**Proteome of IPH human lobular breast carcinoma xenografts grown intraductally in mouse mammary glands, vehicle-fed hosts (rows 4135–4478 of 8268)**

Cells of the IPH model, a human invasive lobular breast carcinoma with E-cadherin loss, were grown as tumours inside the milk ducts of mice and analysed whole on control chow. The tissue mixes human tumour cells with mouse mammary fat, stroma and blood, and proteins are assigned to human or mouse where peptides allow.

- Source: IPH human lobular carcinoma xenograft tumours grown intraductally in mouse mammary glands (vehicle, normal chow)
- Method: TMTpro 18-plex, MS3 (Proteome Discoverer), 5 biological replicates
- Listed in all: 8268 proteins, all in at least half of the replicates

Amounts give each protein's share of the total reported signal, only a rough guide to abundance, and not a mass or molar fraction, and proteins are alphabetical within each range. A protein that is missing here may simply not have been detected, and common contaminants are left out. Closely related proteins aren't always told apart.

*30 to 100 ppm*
- Actn2 [Q9JI91] from Mus musculus
- Actr10 [Q9QZB7] from Mus musculus
- ACTR3 [P61158] from Homo sapiens
- ACYP2 [P14621] from Homo sapiens
- ADD2 [P35612] from Homo sapiens
- Adh5 [P28474] from Mus musculus
- ADO [Q96SZ5] from Homo sapiens
- Adpgk [Q8VDL4] from Mus musculus
- AGR2 [O95994] from Homo sapiens
- Agt [P11859] from Mus musculus
- AK2 [P54819] from Homo sapiens
- ALAD [P13716] from Homo sapiens
- Aldoa [P05064] from Mus musculus
- Anapc2 [Q8BZQ7] from Mus musculus
- ANGEL2 [Q5VTE6] from Homo sapiens
- ANKFY1 [Q9P2R3] from Homo sapiens
- ANXA7 [P20073] from Homo sapiens
- ARAF [P10398] from Homo sapiens
- ARHGEF1 [Q92888] from Homo sapiens
- ASMTL [O95671] from Homo sapiens
- ATF7IP [Q6VMQ6] from Homo sapiens
- ATN1 [P54259] from Homo sapiens
- Bag3 [Q9JLV1] from Mus musculus
- Bax [Q07813] from Mus musculus
- Bche [Q03311] from Mus musculus
- Bckdhb [Q6P3A8] from Mus musculus
- BOLA3 [Q53S33] from Homo sapiens
- BORCS5 [Q969J3] from Homo sapiens
- BYSL [Q13895] from Homo sapiens
- C14orf119 [Q9NWQ9] from Homo sapiens
- CA12 [O43570] from Homo sapiens
- Casp1 [P29452] from Mus musculus
- CBX5 [P45973] from Homo sapiens
- CCDC127 [Q96BQ5] from Homo sapiens
- CCDC25 [Q86WR0] from Homo sapiens
- Cd109 [Q8R422] from Mus musculus
- Cd200 [O54901] from Mus musculus
- Cdc26 [Q99JP4] from Mus musculus
- CDC27 [P30260] from Homo sapiens
- CDC42BPA [Q5VT25] from Homo sapiens
- CEP131 [Q9UPN4] from Homo sapiens
- CHCHD2 [Q9Y6H1] from Homo sapiens
- Ckap5 [A2AGT5] from Mus musculus
- CLTA [P09496] from Homo sapiens
- CLTC [Q00610] from Homo sapiens
- CNNM4 [Q6P4Q7] from Homo sapiens
- COA1 [Q9GZY4] from Homo sapiens
- COMMD6 [Q7Z4G1] from Homo sapiens
- COPE [O14579] from Homo sapiens
- COQ7 [Q99807] from Homo sapiens
- CORO1B [Q9BR76] from Homo sapiens
- Coro1b [Q9WUM3] from Mus musculus
- Cox17 [P56394] from Mus musculus
- Cox4i1 [P19783] from Mus musculus
- Cox5a [P12787] from Mus musculus
- CRELD2 [Q6UXH1] from Homo sapiens
- CTH [P32929] from Homo sapiens
- CUL5 [Q93034] from Homo sapiens
- CUX1 [P39880] from Homo sapiens
- CWC22 [Q9HCG8] from Homo sapiens
- Cyb5r1 [Q9DB73] from Mus musculus
- CYTH2 [Q99418] from Homo sapiens
- Dbnl [Q62418] from Mus musculus
- Dbt [P53395] from Mus musculus
- DCPS [Q96C86] from Homo sapiens
- DCTN4 [Q9UJW0] from Homo sapiens
- DCUN1D1 [Q96GG9] from Homo sapiens
- DDHD2 [O94830] from Homo sapiens
- DDX19B [Q9UMR2] from Homo sapiens
- DGKZ [Q13574] from Homo sapiens
- Dhodh [O35435] from Mus musculus
- Dhrs1 [Q99L04] from Mus musculus
- DIP2A [Q14689] from Homo sapiens
- DNASE2 [O00115] from Homo sapiens
- Dnase2 [P56542] from Mus musculus
- DPH5 [Q9H2P9] from Homo sapiens
- Dpp3 [Q99KK7] from Mus musculus
- DUSP23 [Q9BVJ7] from Homo sapiens
- EARS2 [Q5JPH6] from Homo sapiens
- EDC4 [Q6P2E9] from Homo sapiens
- Ehd1 [Q9WVK4] from Mus musculus
- EIF2B5 [Q13144] from Homo sapiens
- EIF3D [O15371] from Homo sapiens
- EIF3J [O75822] from Homo sapiens
- Emd [O08579] from Mus musculus
- Emilin2 [Q8K482] from Mus musculus
- EPHB2 [P29323] from Homo sapiens
- ERCC4 [Q92889] from Homo sapiens
- Esyt1 [Q3U7R1] from Mus musculus
- EXOC4 [Q96A65] from Homo sapiens
- EXOSC3 [Q9NQT5] from Homo sapiens
- Fah [P35505] from Mus musculus
- Fahd2a [Q3TC72] from Mus musculus
- FAM120B [Q96EK7] from Homo sapiens
- Fam3c [Q91VU0] from Mus musculus
- FARS2 [O95363] from Homo sapiens
- FBP2 [O00757] from Homo sapiens
- Fdps [Q920E5] from Mus musculus
- Fhl3 [Q9R059] from Mus musculus
- FIS1 [Q9Y3D6] from Homo sapiens
- FKBP3 [Q00688] from Homo sapiens
- Fkbp7 [O54998] from Mus musculus
- Fscn1 [Q61553] from Mus musculus
- FTO [Q9C0B1] from Homo sapiens
- FUBP1 [Q96AE4] from Homo sapiens
- G3BP2 [Q9UN86] from Homo sapiens
- G3bp2 [P97379] from Mus musculus
- Gars1 [Q9CZD3] from Mus musculus
- Gatm [Q9D964] from Mus musculus
- GCDH [Q92947] from Homo sapiens
- Gfpt2 [Q9Z2Z9] from Mus musculus
- Ggh [Q9Z0L8] from Mus musculus
- GHDC [Q8N2G8] from Homo sapiens
- Gimap4 [Q99JY3] from Mus musculus
- GINS4 [Q9BRT9] from Homo sapiens
- GMPR [P36959] from Homo sapiens
- Golga2 [Q921M4] from Mus musculus
- Gpx7 [Q99LJ6] from Mus musculus
- GRAMD1A [Q96CP6] from Homo sapiens
- Gsdmd [Q9D8T2] from Mus musculus
- H1-5 [P43276] from Mus musculus
- H2AX [P16104] from Homo sapiens
- HDAC4 [P56524] from Homo sapiens
- HDDC2 [Q7Z4H3] from Homo sapiens
- HLTF [Q14527] from Homo sapiens
- Hmgcl [P38060] from Mus musculus
- HS1BP3 [Q53T59] from Homo sapiens
- Hsd17b8 [P50171] from Mus musculus
- HSP90AB1 [P08238] from Homo sapiens
- Hspa4l [P48722] from Mus musculus
- Htatip2 [Q9Z2G9] from Mus musculus
- IBA57 [Q5T440] from Homo sapiens
- Ifi202 [Q9R002] from Mus musculus
- Ifit1 [Q64282] from Mus musculus
- Ifitm3 [Q9CQW9] from Mus musculus
- IFNGR1 [P15260] from Homo sapiens
- IFT74 [Q96LB3] from Homo sapiens
- IMPA1 [P29218] from Homo sapiens
- IREB2 [P48200] from Homo sapiens
- IRF2BP1 [Q8IU81] from Homo sapiens
- IRF2BP2 [Q7Z5L9] from Homo sapiens
- Itga2 [Q62469] from Mus musculus
- JAK1 [P23458] from Homo sapiens
- KCTD15 [Q96SI1] from Homo sapiens
- Kif1c [O35071] from Mus musculus
- KIF27 [Q86VH2] from Homo sapiens
- KLRG2 [A4D1S0] from Homo sapiens
- KYAT1 [Q16773] from Homo sapiens
- LAS1L [Q9Y4W2] from Homo sapiens
- LDHD [Q86WU2] from Homo sapiens
- Lrrc57 [Q9D1G5] from Mus musculus
- LSM4 [Q9Y4Z0] from Homo sapiens
- Ly6c1 [P0CW02] from Mus musculus
- LZIC [Q8WZA0] from Homo sapiens
- MADD [Q8WXG6] from Homo sapiens
- MAGT1 [Q9H0U3] from Homo sapiens
- Manf [Q9CXI5] from Mus musculus
- Map1s [Q8C052] from Mus musculus
- MAP2K3 [P46734] from Homo sapiens
- MAP7D1 [Q3KQU3] from Homo sapiens
- Mapre1 [Q61166] from Mus musculus
- MARK3 [P27448] from Homo sapiens
- MARS2 [Q96GW9] from Homo sapiens
- MEA1 [Q16626] from Homo sapiens
- MED14 [O60244] from Homo sapiens
- MED15 [Q96RN5] from Homo sapiens
- Mfap2 [P55002] from Mus musculus
- MICAL3 [Q7RTP6] from Homo sapiens
- MIEN1 [Q9BRT3] from Homo sapiens
- MIER1 [Q8N108] from Homo sapiens
- MON2 [Q7Z3U7] from Homo sapiens
- MORC2 [Q9Y6X9] from Homo sapiens
- MPHOSPH10 [O00566] from Homo sapiens
- MPHOSPH8 [Q99549] from Homo sapiens
- Mpi [Q924M7] from Mus musculus
- MPZL1 [O95297] from Homo sapiens
- Mrpl12 [Q9DB15] from Mus musculus
- MRPL32 [Q9BYC8] from Homo sapiens
- MRPL49 [Q13405] from Homo sapiens
- Mrpl53 [Q9D1H8] from Mus musculus
- MRPS17 [Q9Y2R5] from Homo sapiens
- MRRF [Q96E11] from Homo sapiens
- MT-ND2 [P03891] from Homo sapiens
- Myg1 [Q9JK81] from Mus musculus
- NCBP3 [Q53F19] from Homo sapiens
- NCOR2 [Q9Y618] from Homo sapiens
- NDRG1 [Q92597] from Homo sapiens
- NDST1 [P52848] from Homo sapiens
- Ndufa5 [Q9CPP6] from Mus musculus
- Ndufa7 [Q9Z1P6] from Mus musculus
- NDUFAF1 [Q9Y375] from Homo sapiens
- Ndufb7 [Q9CR61] from Mus musculus
- Ndufs2 [Q91WD5] from Mus musculus
- NGDN [Q8NEJ9] from Homo sapiens
- Nhlrc2 [Q8BZW8] from Mus musculus
- Niban2 [Q8R1F1] from Mus musculus
- Nipsnap3b [Q9CQE1] from Mus musculus
- NOL3 [O60936] from Homo sapiens
- Npepps [Q11011] from Mus musculus
- NUB1 [Q9Y5A7] from Homo sapiens
- NUDCD2 [Q8WVJ2] from Homo sapiens
- NUP188 [Q5SRE5] from Homo sapiens
- Nxn [P97346] from Mus musculus
- Os9 [Q8K2C7] from Mus musculus
- Pacsin2 [Q9WVE8] from Mus musculus
- Pafah1b3 [Q61205] from Mus musculus
- Pakap [O54931] from Mus musculus
- PALS1 [Q8N3R9] from Homo sapiens
- PCID2 [Q5JVF3] from Homo sapiens
- PCP4L1 [A6NKN8] from Homo sapiens
- PEA15 [Q15121] from Homo sapiens
- PES1 [O00541] from Homo sapiens
- PGGT1B [P53609] from Homo sapiens
- Pgm2 [Q7TSV4] from Mus musculus
- PHKA1 [P46020] from Homo sapiens
- PLA2G15 [Q8NCC3] from Homo sapiens
- PLCB4 [Q15147] from Homo sapiens
- Plcd1 [Q8R3B1] from Mus musculus
- PLXNA1 [Q9UIW2] from Homo sapiens
- Pnkp [Q9JLV6] from Mus musculus
- Pofut2 [Q8VHI3] from Mus musculus
- Ppp1r12a [Q9DBR7] from Mus musculus
- PPP4R3B [Q5MIZ7] from Homo sapiens
- Prph [P15331] from Mus musculus
- PSIP1 [O75475] from Homo sapiens
- Psma4 [Q9R1P0] from Mus musculus
- Psmb9 [P28076] from Mus musculus
- Psmd2 [Q8VDM4] from Mus musculus
- PTRH2 [Q9Y3E5] from Homo sapiens
- PUM1 [Q14671] from Homo sapiens
- Qsox1 [Q8BND5] from Mus musculus
- QSOX1 [O00391] from Homo sapiens
- RAB11A [P62491] from Homo sapiens
- RABL3 [Q5HYI8] from Homo sapiens
- RAD21 [O60216] from Homo sapiens
- RALA [P11233] from Homo sapiens
- Ralb [Q9JIW9] from Mus musculus
- RALGAPA1 [Q6GYQ0] from Homo sapiens
- RAPGEF6 [Q8TEU7] from Homo sapiens
- RAPH1 [Q70E73] from Homo sapiens
- Rasip1 [Q3U0S6] from Mus musculus
- RBM23 [Q86U06] from Homo sapiens
- REPS2 [Q8NFH8] from Homo sapiens
- REXO2 [Q9Y3B8] from Homo sapiens
- RFC2 [P35250] from Homo sapiens
- RHOA [P61586] from Homo sapiens
- RIF1 [Q5UIP0] from Homo sapiens
- Rnasel [Q05921] from Mus musculus
- RP2 [O75695] from Homo sapiens
- RPL18A [Q02543] from Homo sapiens
- Rpl18a [P62717] from Mus musculus
- Rplp1 [P47955] from Mus musculus
- RRP12 [Q5JTH9] from Homo sapiens
- Rsu1 [Q01730] from Mus musculus
- SAAL1 [Q96ER3] from Homo sapiens
- Safb [D3YXK2] from Mus musculus
- SARDH [Q9UL12] from Homo sapiens
- Sars2 [Q9JJL8] from Mus musculus
- SBDS [Q9Y3A5] from Homo sapiens
- SCAF1 [Q9H7N4] from Homo sapiens
- SCAMP3 [O14828] from Homo sapiens
- SCPEP1 [Q9HB40] from Homo sapiens
- Scrn3 [Q3TMH2] from Mus musculus
- Sdf2l1 [Q9ESP1] from Mus musculus
- SEC11A [P67812] from Homo sapiens
- SEC11C [Q9BY50] from Homo sapiens
- SEC23B [Q15437] from Homo sapiens
- SEPHS1 [P49903] from Homo sapiens
- Serpind1 [P49182] from Mus musculus
- SERPINH1 [P50454] from Homo sapiens
- Sfxn1 [Q99JR1] from Mus musculus
- Sh3kbp1 [Q8R550] from Mus musculus
- SHARPIN [Q9H0F6] from Homo sapiens
- SHC1 [P29353] from Homo sapiens
- SIPA1L1 [O43166] from Homo sapiens
- SLC20A2 [Q08357] from Homo sapiens
- SLC25A46 [Q96AG3] from Homo sapiens
- SLC30A1 [Q9Y6M5] from Homo sapiens
- SLC44A2 [Q8IWA5] from Homo sapiens
- SLC4A2 [P04920] from Homo sapiens
- SLMAP [Q14BN4] from Homo sapiens
- Smim20 [D3Z7Q2] from Mus musculus
- Smyd2 [Q8R5A0] from Mus musculus
- SNRPD1 [P62314] from Homo sapiens
- Sparcl1 [P70663] from Mus musculus
- SPEN [Q96T58] from Homo sapiens
- Stard5 [Q9EPQ7] from Mus musculus
- Svil [Q8K4L3] from Mus musculus
- Synj1 [Q8CHC4] from Mus musculus
- Synm [Q70IV5] from Mus musculus
- Synpo2 [Q91YE8] from Mus musculus
- TAB1 [Q15750] from Homo sapiens
- TAP1 [Q03518] from Homo sapiens
- TAP2 [Q03519] from Homo sapiens
- TAPBP [O15533] from Homo sapiens
- TASP1 [Q9H6P5] from Homo sapiens
- TBC1D22A [Q8WUA7] from Homo sapiens
- TBCB [Q99426] from Homo sapiens
- TBCD [Q9BTW9] from Homo sapiens
- TERF2IP [Q9NYB0] from Homo sapiens
- Tgoln2 [Q62314] from Mus musculus
- Thbs4 [Q9Z1T2] from Mus musculus
- THOC5 [Q13769] from Homo sapiens
- TMA7 [Q9Y2S6] from Homo sapiens
- TMEM192 [Q8IY95] from Homo sapiens
- TMEM59 [Q9BXS4] from Homo sapiens
- TMOD1 [P28289] from Homo sapiens
- Tmx1 [Q8VBT0] from Mus musculus
- Tnnt3 [Q9QZ47] from Mus musculus
- TNXB [P22105] from Homo sapiens
- TOLLIP [Q9H0E2] from Homo sapiens
- TOM1 [O60784] from Homo sapiens
- Tomm40 [Q9QYA2] from Mus musculus
- TOR2A [Q5JU69] from Homo sapiens
- Trappc12 [Q8K2L8] from Mus musculus
- TRIM33 [Q9UPN9] from Homo sapiens
- TRIR [Q9BQ61] from Homo sapiens
- TRMT1 [Q9NXH9] from Homo sapiens
- Trmt6 [Q8CE96] from Mus musculus
- TRPT1 [Q86TN4] from Homo sapiens
- Tspan15 [F7BWT7] from Mus musculus
- Txlna [Q6PAM1] from Mus musculus
- UBA5 [Q9GZZ9] from Homo sapiens
- Ube2s [Q921J4] from Mus musculus
- UBQLN4 [Q9NRR5] from Homo sapiens
- UBXN7 [O94888] from Homo sapiens
- UCKL1 [Q9NWZ5] from Homo sapiens
- UQCRC1 [P31930] from Homo sapiens
- USP5 [P45974] from Homo sapiens
- VASN [Q6EMK4] from Homo sapiens
- VIPAS39 [Q9H9C1] from Homo sapiens
- Vps28 [Q9D1C8] from Mus musculus
- Vps4a [Q8VEJ9] from Mus musculus
- WASHC5 [Q12768] from Homo sapiens
- WDHD1 [O75717] from Homo sapiens
- YAP1 [P46937] from Homo sapiens
- Ythdc2 [B2RR83] from Mus musculus
- ZC3H7B [Q9UGR2] from Homo sapiens
- ZNF385A [Q96PM9] from Homo sapiens
- ZNF512 [Q96ME7] from Homo sapiens
- ZNF598 [Q86UK7] from Homo sapiens
- ZPR1 [O75312] from Homo sapiens
- Zpr1 [Q62384] from Mus musculus
- ZSWIM8 [A7E2V4] from Homo sapiens